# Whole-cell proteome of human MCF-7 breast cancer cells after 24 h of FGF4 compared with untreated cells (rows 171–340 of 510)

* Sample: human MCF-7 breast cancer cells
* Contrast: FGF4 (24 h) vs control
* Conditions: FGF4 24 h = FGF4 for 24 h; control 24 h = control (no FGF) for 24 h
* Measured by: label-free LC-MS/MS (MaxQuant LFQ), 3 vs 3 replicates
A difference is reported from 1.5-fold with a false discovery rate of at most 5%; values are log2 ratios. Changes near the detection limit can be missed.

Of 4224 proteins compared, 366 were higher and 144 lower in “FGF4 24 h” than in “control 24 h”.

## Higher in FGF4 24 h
ITGB1 (Integrin beta-1): +1.3, 3/3 agree; NAB2 (NGFI-A-binding protein 2): +1.3, 3/3 agree; HLA-C (HLA class I histocompatibility antigen, C alpha chain): +1.3, 3/3 agree; MINK1 (Misshapen-like kinase 1): +1.3, 3/3 agree; S100A10 (Protein S100-A10): +1.3, 3/3 agree; EIF1AD (Probable RNA-binding protein EIF1AD): +1.3, 3/3 agree; CHMP2B (Charged multivesicular body protein 2b): +1.3, 3/3 agree; ABCB6 (ATP-binding cassette sub-family B member 6): +1.2, 3/3 agree; SIRT6 (NAD-dependent protein deacylase sirtuin-6): +1.2, 3/3 agree; B4GALT1 (Beta-1,4-galactosyltransferase 1): +1.2, 3/3 agree; PTPRK (Receptor-type tyrosine-protein phosphatase kappa): +1.2, 3/3 agree; ASNS (Asparagine synthetase [glutamine-hydrolyzing]): +1.2, 3/3 agree; UGDH (UDP-glucose 6-dehydrogenase): +1.2, 3/3 agree; SPART (Spartin): +1.2, 3/3 agree; TES (Testin): +1.2, 3/3 agree; NFKB2 (Nuclear factor NF-kappa-B p100 subunit): +1.2, 3/3 agree; TFF1 (Trefoil factor 1): +1.2, 3/3 agree; CD59 (CD59 glycoprotein): +1.2, 3/3 agree; SEC24A (Protein transport protein Sec24A): +1.1, 3/3 agree; SH3BGRL3 (SH3 domain-binding glutamic acid-rich-like protein 3): +1.1, 3/3 agree; CDC123 (Translation initiation factor eIF2 assembly protein): +1.1, 3/3 agree; CMTR2 (Cap-specific mRNA (nucleoside-2'-O-)-methyltransferase 2): +1.1, 3/3 agree; ECD (Protein ecdysoneless homolog): +1.1, 3/3 agree; SQSTM1 (Sequestosome-1): +1.1, 3/3 agree.
KRR1 (KRR1 small subunit processome component homolog): +1.1, 3/3 agree; ARHGAP12 (Rho GTPase-activating protein 12): +1.1, 3/3 agree; AFF4 (AF4/FMR2 family member 4): +1.1, 3/3 agree; TRMT10A (tRNA methyltransferase 10 homolog A): +1.1, 3/3 agree; WDR26 (WD repeat-containing protein 26): +1.1, 3/3 agree; IRF2BP2 (Interferon regulatory factor 2-binding protein 2): +1.1, 3/3 agree; S100A6 (Protein S100-A6): +1.1, 3/3 agree; MAP2K3 (Dual specificity mitogen-activated protein kinase kinase 3): +1.1, 3/3 agree; MFN1 (Mitofusin-1): +1.0, 3/3 agree; PSMD6 (26S proteasome non-ATPase regulatory subunit 6): +1.0, 3/3 agree; ARL15 (ADP-ribosylation factor-like protein 15): +1.0, 3/3 agree; FABP5 (Fatty acid-binding protein 5): +1.0, 3/3 agree; PNMA1 (Paraneoplastic antigen Ma1): +1.0, 3/3 agree; ATP6V1D (V-type proton ATPase subunit D): +1.0, 3/3 agree; NPC1 (NPC intracellular cholesterol transporter 1): +1.0, 3/3 agree; TUBB6 (Tubulin beta-6 chain): +1.0, 3/3 agree; PARP4 (Protein mono-ADP-ribosyltransferase PARP4): +1.0, 3/3 agree; BCAR1 (Breast cancer anti-estrogen resistance protein 1): +1.0, 3/3 agree; TSPYL1 (Testis-specific Y-encoded-like protein 1): +1.0, 3/3 agree; QKI (KH domain-containing RNA-binding protein QKI): +1.0, 3/3 agree; EIF5 (Eukaryotic translation initiation factor 5): +1.0, 3/3 agree; TPBG (Trophoblast glycoprotein): +1.0, 3/3 agree; PLOD2 (Procollagen-lysine,2-oxoglutarate 5-dioxygenase 2): +1.0, 3/3 agree; ACTN1 (Alpha-actinin-1): +1.0, 3/3 agree.
PSME4 (Proteasome activator complex subunit 4): +0.9, 3/3 agree; ANKRD50 (Ankyrin repeat domain-containing protein 50): +0.9, 3/3 agree; RDX (Radixin): +0.9, 3/3 agree; NCEH1 (Neutral cholesterol ester hydrolase 1): +0.9, 3/3 agree; GCLM (Glutamate--cysteine ligase regulatory subunit): +0.9, 3/3 agree; TUBB2B (Tubulin beta-2B chain): +0.9, 3/3 agree; PPP6R1 (Serine/threonine-protein phosphatase 6 regulatory subunit 1): +0.9, 3/3 agree; DNAJC3 (DnaJ homolog subfamily C member 3): +0.9, 3/3 agree; GNL2 (Nucleolar GTP-binding protein 2): +0.9, 3/3 agree; EPPK1 (Epiplakin): +0.9, 3/3 agree; SCYL2 (SCY1-like protein 2): +0.9, 3/3 agree; HSPA5 (Endoplasmic reticulum chaperone BiP): +0.9, 3/3 agree; CLTB (Clathrin light chain B): +0.9, 3/3 agree; ERLEC1 (Endoplasmic reticulum lectin 1): +0.9, 3/3 agree; PREPL (Prolyl endopeptidase-like): +0.9, 3/3 agree; LARP4 (La-related protein 4): +0.9, 3/3 agree; SLC1A5 (Neutral amino acid transporter B(0)): +0.9, 3/3 agree; PSMC2 (26S proteasome regulatory subunit 7): +0.9, 3/3 agree; P4HA2 (Prolyl 4-hydroxylase subunit alpha-2): +0.9, 3/3 agree; FADD (FAS-associated death domain protein): +0.9, 3/3 agree; SSR4 (Translocon-associated protein subunit delta): +0.9, 3/3 agree; ZFAND6 (AN1-type zinc finger protein 6): +0.9, 3/3 agree; SSR1 (Translocon-associated protein subunit alpha): +0.9, 3/3 agree.

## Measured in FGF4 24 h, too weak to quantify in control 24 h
ENPP1 (Ectonucleotide pyrophosphatase/phosphodiesterase family member 1): 3/3 replicates; MMP9 (Matrix metalloproteinase-9): 3/3 replicates; ITGA5 (Integrin alpha-5): 3/3 replicates; TNFRSF11B (Tumor necrosis factor receptor superfamily member 11B): 3/3 replicates; ISG20 (Interferon-stimulated gene 20 kDa protein): 3/3 replicates; UTP18 (U3 small nucleolar RNA-associated protein 18 homolog): 3/3 replicates; ASAP1 (Arf-GAP with SH3 domain, ANK repeat and PH domain-containing protein 1): 3/3 replicates; L3HYPDH (Trans-3-hydroxy-L-proline dehydratase): 3/3 replicates; LRP10 (Low-density lipoprotein receptor-related protein 10): 3/3 replicates; OSGIN1 (Oxidative stress-induced growth inhibitor 1): 3/3 replicates.
VASN (Vasorin): 3/3 replicates; SMARCD1 (SWI/SNF-related matrix-associated actin-dependent regulator of chromatin subfamily D member 1): 3/3 replicates; OLFML3 (Olfactomedin-like protein 3): 3/3 replicates; FLRT3 (Leucine-rich repeat transmembrane protein FLRT3): 3/3 replicates; CPEB4 (Cytoplasmic polyadenylation element-binding protein 4): 3/3 replicates; ABHD4 ((Lyso)-N-acylphosphatidylethanolamine lipase): 3/3 replicates; MMADHC (Cobalamin trafficking protein CblD): 3/3 replicates; RNASEL (2-5A-dependent ribonuclease): 3/3 replicates; FAM120B (Constitutive coactivator of peroxisome proliferator-activated receptor gamma): 3/3 replicates; ACTR8 (Actin-related protein 8): 3/3 replicates.
FAF1 (FAS-associated factor 1): 3/3 replicates; CHPF2 (Chondroitin sulfate glucuronyltransferase): 3/3 replicates; SLC7A11 (Cystine/glutamate transporter): 3/3 replicates; GUF1 (Translation factor GUF1, mitochondrial): 3/3 replicates; SNX8 (Sorting nexin-8): 3/3 replicates; MAP7D1 (MAP7 domain-containing protein 1): 3/3 replicates; RANBP6 (Ran-binding protein 6): 3/3 replicates.

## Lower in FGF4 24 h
CBX1 (Chromobox protein homolog 1): -0.8, 3/3 agree; ZC3H14 (Zinc finger CCCH domain-containing protein 14): -0.8, 3/3 agree; STX8 (Syntaxin-8): -0.8, 2/2 agree; NFIC (Nuclear factor 1 C-type): -0.8, 3/3 agree; GAMT (Guanidinoacetate N-methyltransferase): -0.8, 3/3 agree; CGGBP1 (CGG triplet repeat-binding protein 1): -0.8, 3/3 agree; UBE2C (Ubiquitin-conjugating enzyme E2 C): -0.8, 3/3 agree; PRR36 (Proline-rich protein 36): -0.8, 3/3 agree; EFEMP1 (EGF-containing fibulin-like extracellular matrix protein 1): -0.8, 3/3 agree.
ZBTB7A (Zinc finger and BTB domain-containing protein 7A): -0.8, 3/3 agree; ZMYM2 (Zinc finger MYM-type protein 2): -0.8, 3/3 agree; ITPK1 (Inositol-tetrakisphosphate 1-kinase): -0.8, 3/3 agree; COQ9 (Ubiquinone biosynthesis protein COQ9, mitochondrial): -0.8, 3/3 agree; NHERF2 (Na(+)/H(+) exchange regulatory cofactor NHE-RF2): -0.8, 3/3 agree; CLMN (Calmin): -0.8, 3/3 agree; FAM98C (Protein FAM98C): -0.8, 2/2 agree; RBX1 (E3 ubiquitin-protein ligase RBX1): -0.8, 3/3 agree; GRHL2 (Grainyhead-like protein 2 homolog): -0.8, 3/3 agree.
NTHL1 (Endonuclease III-like protein 1): -0.8, 3/3 agree; TMT1A (Thiol S-methyltransferase TMT1A): -0.8, 3/3 agree; THYN1 (Thymocyte nuclear protein 1): -0.8, 2/2 agree; PTK7 (Inactive tyrosine-protein kinase 7): -0.8, 3/3 agree; HMGCL (Hydroxymethylglutaryl-CoA lyase, mitochondrial): -0.7, 2/2 agree; ARID1A (AT-rich interactive domain-containing protein 1A): -0.7, 3/3 agree; PPT1 (Palmitoyl-protein thioesterase 1): -0.7, 3/3 agree; EPB41L5 (Band 4.1-like protein 5): -0.7, 3/3 agree; CASP2 (Caspase-2): -0.7, 3/3 agree.
CDK1 (Cyclin-dependent kinase 1): -0.7, 3/3 agree; ESRP2 (Epithelial splicing regulatory protein 2): -0.7, 2/2 agree; DUT (Deoxyuridine 5'-triphosphate nucleotidohydrolase, mitochondrial): -0.7, 3/3 agree; SAMD1 (Sterile alpha motif domain-containing protein 1): -0.7, 3/3 agree; BCKDHA (2-oxoisovalerate dehydrogenase subunit alpha, mitochondrial): -0.7, 3/3 agree; UBE2T (Ubiquitin-conjugating enzyme E2 T): -0.7, 3/3 agree; KIF4A (Chromosome-associated kinesin KIF4A): -0.7, 3/3 agree; PLEKHF1 (Pleckstrin homology domain-containing family F member 1): -0.7, 3/3 agree; CHEK2 (Serine/threonine-protein kinase Chk2): -0.7, 3/3 agree.
GNAQ (Guanine nucleotide-binding protein G(q) subunit alpha): -0.7, 3/3 agree; EEF2K (Eukaryotic elongation factor 2 kinase): -0.7, 3/3 agree; DHTKD1 (2-oxoadipate dehydrogenase complex component E1): -0.7, 3/3 agree; WDHD1 (WD repeat and HMG-box DNA-binding protein 1): -0.7, 3/3 agree; ARRB1 (Beta-arrestin-1): -0.7, 3/3 agree; GUSB (Beta-glucuronidase): -0.7, 3/3 agree; SYNE2 (Nesprin-2): -0.7, 3/3 agree; PACSIN3 (Protein kinase C and casein kinase substrate in neurons protein 3): -0.7, 3/3 agree; FAIM (Fas apoptotic inhibitory molecule 1): -0.7, 2/2 agree.
NUCKS1 (Nuclear ubiquitous casein and cyclin-dependent kinase substrate 1): -0.7, 3/3 agree; SLC44A2 (Choline transporter-like protein 2): -0.7, 3/3 agree; HEATR6 (HEAT repeat-containing protein 6): -0.7, 3/3 agree; MKI67 (Proliferation marker protein Ki-67): -0.7, 3/3 agree; PTP4A2 (Protein tyrosine phosphatase type IVA 2): -0.7, 2/2 agree; CEP55 (Centrosomal protein of 55 kDa): -0.7, 3/3 agree; COQ5 (2-methoxy-6-polyprenyl-1,4-benzoquinol methylase, mitochondrial): -0.7, 3/3 agree; ACSF3 (Malonate--CoA ligase ACSF3, mitochondrial): -0.7, 3/3 agree; GINS2 (DNA replication complex GINS protein PSF2): -0.7, 3/3 agree.
EFHD1 (EF-hand domain-containing protein D1): -0.7, 3/3 agree; PBK (Lymphokine-activated killer T-cell-originated protein kinase): -0.7, 3/3 agree; NFIX (Nuclear factor 1 X-type): -0.7, 2/2 agree; HECTD3 (E3 ubiquitin-protein ligase HECTD3): -0.7, 3/3 agree; CBX5 (Chromobox protein homolog 5): -0.7, 3/3 agree; MRPS26 (Small ribosomal subunit protein mS26): -0.7, 3/3 agree; TIMELESS (Protein timeless homolog): -0.7, 3/3 agree; CBX3 (Chromobox protein homolog 3): -0.7, 3/3 agree; BCAT2 (Branched-chain-amino-acid aminotransferase, mitochondrial): -0.7, 3/3 agree.
COQ7 (NADPH-dependent 3-demethoxyubiquinone 3-hydroxylase, mitochondrial): -0.6, 3/3 agree; COQ6 (Ubiquinone biosynthesis monooxygenase COQ6, mitochondrial): -0.6, 3/3 agree; MPI (Mannose-6-phosphate isomerase): -0.6, 3/3 agree; ZHX2 (Zinc fingers and homeoboxes protein 2): -0.6, 3/3 agree; RXRB (Retinoic acid receptor RXR-beta): -0.6, 3/3 agree; GNB1 (Guanine nucleotide-binding protein G(I)/G(S)/G(T) subunit beta-1): -0.6, 3/3 agree; ZNF687 (Zinc finger protein 687): -0.6, 2/2 agree; ABHD12 (Lysophosphatidylserine lipase ABHD12): -0.6, 3/3 agree; SUMO2 (Small ubiquitin-related modifier 2): -0.6, 3/3 agree.